ANO6 (Anoctamin-6), Homo sapiens [Q4KMQ2] (entries 1 to 249 of 747)

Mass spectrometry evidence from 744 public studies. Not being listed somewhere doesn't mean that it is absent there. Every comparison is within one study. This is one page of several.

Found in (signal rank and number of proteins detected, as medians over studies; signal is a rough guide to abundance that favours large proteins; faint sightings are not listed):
  blood platelets; #380 of 2600 (4 studies, 340 to 800)
  platelets; #530 of 3100 (7 studies, 220 to 1000)
  HFFF2 cells; #980 of 6700 (1 study)
  thoracic aorta; #1000 of 6800 (1 study)
  iPSC-derived cardioids; #860 of 4600 (1 study)
  occipital artery; #870 of 4200 (1 study)
  A-498 cells; #1200 of 7400 (1 study)
  astrocytes; #1100 of 5600 (1 study)
  thrombus; #500 of 1200 (1 study)
  N/TERT-1 keratinocytes; #1300 of 6900 (1 study)
  valve interstitial cells; #1300 of 7600 (1 study)
  placental villi (Homo sapiens with Zika virus); #890 of 3200 (1 study)
  olfactory mucosa; #920 of 3300 (1 study)
  placenta barrier model; #1400 of 7000 (1 study)
  temporal artery; #1100 of 4200 (1 study)
  anus; #840 of 2600 (1 study)
  mesangial cells; #1400 of 6800 (1 study)
  3D bone model; #970 of 3300 (1 study)
  iPSC-derived astrocytes (Homo sapiens with JC polyomavirus); #1500 of 7600 (1 study)
  placental villi; #960 of 3200 (1 study)
  astrocytes (Homo sapiens with Human immunodeficiency virus 1 with Severe acute respiratory syndrome coronavirus 2); #1300 of 5600 (1 study)
  iPSC-derived endothelial cells; #1400 of 6700 (1 study)
  astrocytes (Homo sapiens with Severe acute respiratory syndrome coronavirus 2); #1300 of 5600 (1 study)
  NCI-H1568 cells; #1500 of 7200 (1 study)
  peripheral blood mononuclear cells; #1400 of 6300 (3 studies, 980 to 2100)
  synovial membrane; #1500 of 7000 (1 study)
  muscle-tendon tissue; #980 of 3000 (1 study)
  HFFF-TERT fibroblasts (Homo sapiens with Human betaherpesvirus 5); #1400 of 6200 (1 study)
  aortic valve; #1100 of 3800 (1 study)
  AsPC-1 cells; #1500 of 6700 (1 study)
  hepatic stellate cells; #1500 of 6400 (1 study)
  fibroblasts (Homo sapiens with Human betaherpesvirus 5); #1600 of 6900 (1 study)
  pericytes; #1500 of 6500 (1 study)
  trophoblast stem cells; #1400 of 5200 (2 studies, 1300 to 1400)
  fibroblasts (Homo sapiens with Murine respirovirus); #1600 of 7300 (1 study)
  hepatocyte-like cells; #1100 of 3300 (1 study)
  subcutaneous adipose tissue; #1200 of 3900 (3 studies, 580 to 2400)
  THP-1 macrophages (Homo sapiens with Vaccinia virus); #1700 of 7200 (1 study)
  kidney cortex; #1500 of 6200 (1 study)
  adipocytes; #1200 of 3700 (2 studies, 690 to 1800)
  carotid atherosclerotic plaque; #1300 of 4400 (1 study)
  meningioma; #940 of 2100 (1 study)
  D283 Med cells; #2000 of 9600 (1 study)
  proximal tubular epithelial cells; #1600 of 6400 (1 study)
  Huh7 cells (Homo sapiens with Severe acute respiratory syndrome coronavirus 2); #1800 of 7600 (1 study)
  bladder cancer cell lines; #1500 of 4900 (1 study)
  cervical squamous cell carcinoma cells; #1700 of 6300 (1 study)
  coronary artery smooth muscle cells; #1300 of 4000 (1 study)
  umbilical vein endothelial cells; #1600 of 5900 (3 studies, 810 to 2600)
  BE(2)-C cells; #1800 of 7400 (1 study)
  induced hepatocytes; #1600 of 5900 (1 study)
  ARPE-19 cells; #1700 of 6600 (2 studies, 1200 to 2300)
  LX-2 cells; #1800 of 7300 (2 studies, 1500 to 2200)
  UPMM3 cells; #1200 of 3200 (1 study)
  A673 cells; #1700 of 5900 (2 studies, 1200 to 2100)
  bile duct; #1500 of 4600 (1 study)
  HCCLM3 cells; #1700 of 5800 (1 study)
  craniopharyngioma; #1300 of 3600 (1 study)
  meninges; #1200 of 2800 (2 studies, 790 to 1600)
  pericytes (Homo sapiens with Severe acute respiratory syndrome coronavirus 2); #1800 of 6500 (1 study)
  brown adipocytes; #1200 of 3100 (1 study)
  pericytes (Homo sapiens with Human immunodeficiency virus 1 with Severe acute respiratory syndrome coronavirus 2); #1800 of 6500 (1 study)
  internal thoracic artery endothelial cells; #1200 of 3000 (1 study)
  visceral adipose tissue; #1100 of 2400 (2 studies, 980 to 1200)
  blood; #1300 of 3400 (1 study)
  glomerulus; #990 of 1900 (3 studies, 580 to 1700)
  UPMM2 cells; #1300 of 3000 (1 study)
  Huh7 cells (Homo sapiens with MERS coronavirus); #1900 of 6900 (1 study)
  Caco-2 cells; #1700 of 5200 (5 studies, 1200 to 4300)
  U937 cells; #1900 of 6800 (2 studies, 1200 to 2700)
  fibroblasts; #1800 of 5700 (6 studies, 1100 to 2400)
  hTERT-BJ-5ta fibroblasts; #1100 of 2300 (1 study)
  kidney tubular epithelial cells; #2300 of 9200 (1 study)
  endothelial cells; #1600 of 4300 (1 study)
  SNU-423 cells; #1900 of 6600 (1 study)
  hepatic progenitor cells; #1400 of 3400 (1 study)
  urothelial cells (Homo sapiens with BK polyomavirus); #2100 of 7500 (1 study)
  urine; #1100 of 2000 (1 study)
  A549 cells (Homo sapiens with Human adenovirus C serotype 5); #1800 of 5600 (1 study)
  blood outgrowth endothelial cells; #2200 of 8300 (1 study)
  lung; #1700 of 4600 (6 studies, 660 to 4300)
  SW1710 cells; #1200 of 2500 (1 study)
  VM-Cub-1 cells; #1200 of 2400 (1 study)
  urothelial cells; #2100 of 7500 (1 study)
  mature monocyte-derived dendritic cells (Homo sapiens with human herpesvirus 1); #1500 of 3800 (1 study)
  HBLAK cells; #1200 of 2400 (1 study)
  urinary bladder; #1700 of 4600 (1 study)
  dermal microvascular endothelial cells; #2000 of 6700 (2 studies, 1900 to 2100)
  BT-20 cells; #2200 of 8100 (1 study)
  H226 cells; #1400 of 3100 (1 study)
  kidney tubulointerstitium; #2100 of 6800 (1 study)
  A549-ACE2 cells (Homo sapiens with Severe acute respiratory syndrome coronavirus 2); #1900 of 6000 (2 studies, 1500 to 2400)
  renal proximal tubular epithelial cells; #2200 of 7500 (1 study)
  MRC-5 cells; #2000 of 5900 (1 study)
  renal proximal tubular epithelial cells (Homo sapiens with BK polyomavirus); #2200 of 7500 (1 study)
  T-REx-293 cells; #2400 of 8900 (1 study)
  olfactory bulb; #1500 of 3300 (1 study)
  Huh7 cells (Homo sapiens with SARS coronavirus); #2100 of 6500 (1 study)
  HFE145 cells; #1300 of 2400 (1 study)
  A549-ACE2 cells; #2000 of 6000 (2 studies, 1500 to 2500)
  limbal epithelial stem cells; #1700 of 4100 (1 study)
  iris; #1400 of 2800 (1 study)
  THP-1 macrophages; #1800 of 4900 (7 studies, 1500 to 2300)
  exocrine pancreas; #2000 of 5800 (2 studies, 1900 to 2100)
  monocyte-derived mature dendritic cells (Homo sapiens with Human alphaherpesvirus 1); #1700 of 3900 (1 study)
  breast; #1900 of 5000 (2 studies, 1100 to 2700)
  HAP1 cells; #2400 of 7900 (4 studies, 1600 to 4100)
  NB1 cells; #2500 of 8300 (2 studies, 1500 to 3400)
  MRC-5 cells (Homo sapiens with Simian adenovirus Y25 with Severe acute respiratory syndrome coronavirus 2); #2100 of 5900 (1 study)
  amnion; #1200 of 2100 (1 study)
  monocyte-derived macrophages; #2000 of 5700 (7 studies, 930 to 2900)
  GSC456 glioblastoma stem cells; #2300 of 7000 (1 study)
  HFF cells infected with parasites (Toxoplasma gondii with Homo sapiens); #1700 of 4000 (1 study)
  colorectal cancer organoid cells; #1900 of 4700 (2 studies, 1700 to 2000)
  BJ fibroblasts; #1400 of 2500 (1 study)
  1BR3-hTERT cells; #2400 of 7400 (1 study)
  dermis; #1400 of 2500 (2 studies)
  monocyte-derived mature dendritic cells (Homo sapiens with Human alphaherpesvirus 2); #1700 of 3900 (1 study)
  blood neutrophils; #1700 of 3800 (7 studies, 1300 to 2200)
  appendix; #1300 of 2000 (1 study)
  macrophages; #1700 of 3600 (2 studies, 1500 to 1900)
  femoral artery; #1700 of 3600 (1 study)
  THP-1 cells; #2100 of 5500 (14 studies, middle half 1800 to 2700)
  paraganglioma; #1700 of 3500 (1 study)
  infrarenal aorta; #1400 of 2300 (1 study)
  induced neurons; #2500 of 7600 (3 studies, 660 to 5400)
  low-grade serous ovarian cancer cells; #1700 of 3400 (1 study)
  MKN45 cells; #1400 of 2400 (1 study)
  Caco-2 cells (Homo sapiens with Severe acute respiratory syndrome coronavirus 2); #2100 of 5100 (4 studies, 1200 to 2200)
  choroid plexus organoids; #2300 of 6300 (1 study)
  NCI-H929 cells; #2700 of 8500 (1 study)
  pancreatic tumor; #2700 of 8200 (2 studies, 1700 to 3700)
  bronchial epithelial cells; #2200 of 5500 (1 study)
  A549 cells (Homo sapiens with Simian adenovirus Y25 with Severe acute respiratory syndrome coronavirus 2); #2400 of 6400 (1 study)
  iPSC-derived microglia; #2400 of 6700 (2 studies, 1500 to 3300)
  iPSC-derived astrocytes; #2400 of 6800 (4 studies, 1200 to 3700)
  IMR-32 cells; #1700 of 3200 (1 study)
  SNU-C5 cells (Homo sapiens with Escherichia coli); #2800 of 9100 (1 study)
  OCI-AML3 cells; #2000 of 4500 (2 studies, 1300 to 2600)
  osteoblasts; #2500 of 7100 (1 study)
  mature monocyte-derived dendritic cells (Homo sapiens with human herpesvirus 2); #1900 of 3800 (1 study)
  midbrain organoids; #2400 of 6300 (1 study)
  heart; #2000 of 4200 (1 study)
  kidney; #1900 of 3900 (5 studies, 1800 to 2700)
  iPSC-derived myoblasts; #2300 of 5700 (1 study)
  organotypic epidermis; #2500 of 6700 (1 study)
  monocyte-derived mature dendritic cells; #1900 of 3900 (1 study)
  HepAD38 cells; #2000 of 4400 (1 study)
  UM-UC-3 cells; #2000 of 4100 (2 studies, 1800 to 2200)
  HFF-1 cells (Homo sapiens with Monkeypox virus); #1700 of 3000 (1 study)
  cultured adipocytes; #2400 of 6000 (1 study)
  RT-112 cells; #1600 of 2600 (1 study)
  HUVEC-CS cells; #2400 of 5900 (1 study)
  adrenal medulla; #1500 of 2400 (1 study)
  liver endothelial cells; #2900 of 8400 (1 study)
  HFFF-TERT fibroblasts (Homo sapiens with Vaccinia virus); #2600 of 6900 (2 studies, 2200 to 3100)
  colon submucosa/wall; #1700 of 3000 (1 study)
  THP-1 cells (Homo sapiens with Semliki Forest virus); #2200 of 4900 (1 study)
  SNU-C5 cells; #2800 of 8000 (1 study)
  dermal lymphatic endothelial cells; #2200 of 4600 (1 study)
  intestinal organoid monolayers (Homo sapiens with microbial community); #2500 of 6300 (1 study)
  1411H cells; #1500 of 2100 (1 study)
  293T cells; #2800 of 7600 (1 study)
  aortic endothelial cells; #2500 of 6100 (2 studies, 1500 to 3600)
  HFFF-TERT fibroblasts; #2700 of 6900 (2 studies, 2200 to 3200)
  gastric cancer cell lines; #2800 of 7500 (1 study)
  293T cells (Homo sapiens with Severe acute respiratory syndrome coronavirus 2); #2800 of 7600 (1 study)
  Merkel cell carcinoma xenograft tumor (Homo sapiens with Mus musculus); #3300 of 11000 (1 study)
  skull; #2100 of 4200 (2 studies, 1100 to 3100)
  BT12 cells; #1600 of 2400 (1 study)
  Huh7 cells; #2800 of 7500 (8 studies, middle half 2400 to 3000)
  right atrium; #2400 of 5200 (2 studies, 2300 to 2400)
  Hep3B2.1-7 cells; #2600 of 6600 (1 study)
  AMO-1 cells; #2400 of 5300 (1 study)
  foreskin fibroblasts; #2800 of 7200 (1 study)
  liver sinusoidal endothelial cells; #2700 of 6800 (1 study)
  sputum; #1700 of 2600 (1 study)
  HFF-1 cells; #2200 of 4700 (4 studies, 1800 to 3400)
  hepatocytes; #2400 of 5200 (2 studies, 1400 to 3400)
  C-28/I2 cells; #2000 of 3800 (1 study)
  HepaRG cells; #1600 of 2400 (1 study)
  lung endothelial cells; #3100 of 8500 (1 study)
  A549-ACE2 cells (Homo sapiens with Severe acute respiratory syndrome-related coronavirus); #2500 of 5700 (1 study)
  teratoma; #1900 of 3400 (1 study)
  cardiac endothelial cells; #3000 of 8400 (1 study)
  bronchial epithelial cells (Homo sapiens with Severe acute respiratory syndrome-related coronavirus); #2400 of 5400 (1 study)
  skeletal muscle myotubes; #1900 of 3300 (1 study)
  intestinal epithelial cell monolayers; #2500 of 5500 (1 study)
  bronchial epithelial cells (Homo sapiens with Severe acute respiratory syndrome coronavirus 2); #2400 of 5400 (1 study)
  pancreatic stroma; #2400 of 5300 (1 study)
  ML-2 cells; #2500 of 5800 (1 study)
  A549 cells (Homo sapiens with Influenza A virus); #2800 of 7100 (4 studies, 1100 to 3100)
  cultured cancer cells; #3100 of 8300 (1 study)
  synovial fibroblasts; #2600 of 6000 (1 study)
  HUVEC; #2900 of 7500 (4 studies, 1300 to 3900)
  glioblastoma tumor; #1900 of 3100 (1 study)
  exocrine pancreas parenchyma; #2600 of 5900 (1 study)
  bone marrow mesenchymal stromal cells; #2300 of 4800 (2 studies, 1900 to 2800)
  parietal cortex; #2100 of 3700 (1 study)
  A549 cells (Homo sapiens with Influenza B virus); #2500 of 5300 (1 study)
  mature monocyte-derived dendritic cells; #2100 of 3800 (1 study)
  skin fibroblasts; #2300 of 4500 (6 studies, 1200 to 3300)
  keratinocytes; #2100 of 3800 (3 studies, 2100 to 2300)
  peripheral blood leukemia cells; #2500 of 5600 (3 studies, 2100 to 2900)
  MEL202 R625G-DEG cells; #3000 of 7900 (1 study)
  HK-2 cells; #2300 of 4600 (2 studies, 2100 to 2600)
  Capan-2 cells; #2400 of 4900 (1 study)
  DKFZ-BT40 cells; #2600 of 5600 (1 study)
  WI-38 cells; #1700 of 2500 (1 study)
  MDA-MB-231 cells; #2700 of 6400 (13 studies, middle half 2500 to 3700)
  SK-N-BE(2) cells; #2800 of 6600 (2 studies, 2500 to 3000)
  MelJuSo cells; #2800 of 6700 (1 study)
  NALM-6 cells; #3100 of 8100 (1 study)
  SH-SY5Y cells; #3000 of 7500 (11 studies, middle half 2600 to 3800)
  pleura; #2600 of 5500 (1 study)
  kidney endothelial cells; #3200 of 8500 (1 study)
  LS180 cells; #3600 of 11000 (1 study)
  Calu-3 cells (Homo sapiens with Severe acute respiratory syndrome coronavirus 2); #3000 of 7400 (3 studies, 1700 to 5300)
  gingival fibroblasts (Homo sapiens with Human alphaherpesvirus 1); #2500 of 5200 (1 study)
  ACHN cells; #2000 of 3400 (1 study)
  HPAC cells; #2700 of 6100 (1 study)
  lentoid bodies; #3200 of 8700 (1 study)
  T-ALL cells; #3000 of 7500 (1 study)
  BT40 cells; #2400 of 4600 (1 study)
  dermal fibroblasts; #2700 of 5700 (8 studies, middle half 2000 to 2900)
  substantia nigra; #2500 of 5000 (2 studies, 2300 to 2600)
  A549 cells; #2900 of 6900 (21 studies, middle half 2300 to 3300)
  high-grade glioma; #2400 of 4600 (1 study)
  HL-60 cells; #2600 of 5500 (2 studies, 2200 to 3100)
  HT-1080 cells; #2800 of 6200 (2 studies, 2700 to 2800)
  cancer cell lines; #2900 of 6600 (1 study)
  HepG2 cells; #2900 of 6700 (17 studies, middle half 2200 to 3200)
  A549 cells (Homo sapiens with Severe acute respiratory syndrome coronavirus 2); #2800 of 6000 (2 studies, 2100 to 3500)
  OV231 cells; #3000 of 7200 (1 study)
  CA1 region of hippocampus; #2600 of 5300 (1 study)
  cerebellum; #1900 of 2900 (1 study)
  circulating osteoprogenitor cells; #1900 of 2900 (1 study)
  OE33 cells; #2400 of 4600 (2 studies, 1800 to 3100)
  bone marrow mesenchymal stem cells; #3000 of 7100 (1 study)
  HFF-1 cells (Homo sapiens with Human betaherpesvirus 5); #2600 of 5100 (1 study)
  monocytes (Homo sapiens with Zika virus); #1900 of 2800 (1 study)
  adipose-derived stem cells; #2000 of 3100 (1 study)
  KCNR cells; #3400 of 8700 (1 study)
  endothelial colony forming cells; #3300 of 8300 (1 study)
  GAMG cells; #3000 of 7000 (2 studies, 2000 to 4100)
  IMR-90 cells; #3100 of 7500 (1 study)
  SW1463 cells; #3400 of 8600 (1 study)
  perirhinal cortex; #2600 of 4900 (1 study)
  HMy2.C1R cells; #3200 of 7700 (1 study)